**ribD – Riboflavin biosynthesis protein RibD, Pseudomonas aeruginosa [Q9HWX2]**

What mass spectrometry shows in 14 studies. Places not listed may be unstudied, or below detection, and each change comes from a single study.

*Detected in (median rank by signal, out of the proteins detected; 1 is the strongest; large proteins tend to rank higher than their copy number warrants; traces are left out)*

* intracellular in epithelial cells (Pseudomonas aeruginosa with Homo sapiens) | no. 900 of 4200 (1 study)
* cultured cells (Pseudomonas aeruginosa with Pseudomonas phage WCHPA-P1) | no. 890 of 3400 (1 study)
* cultured cells | no. 1200 of 2900 (12 studies, middle half 1000 to 1300)
* cultured cells (Pseudomonas aeruginosa with Pseudomonas phage phiKZ) | no. 1200 of 3000 (2 studies, 1200 to 1300)

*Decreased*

* carbenicillin (4 h) vs untreated 4 h control, in Pseudomonas aeruginosa clinical isolate LESB58 grown in cation-adjusted Mueller-Hinton broth: 2x (n=4)